## Drosophila melanogaster CG7712 – Complex I-B14

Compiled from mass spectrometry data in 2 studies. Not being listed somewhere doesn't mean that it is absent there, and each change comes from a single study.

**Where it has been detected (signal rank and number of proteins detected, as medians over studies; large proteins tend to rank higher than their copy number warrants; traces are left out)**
female reproductive tract  rank 390 of 1700 (1 study)
whole body  rank 550 of 3100 (1 study)
male accessory gland  rank 660 of 1500 (1 study)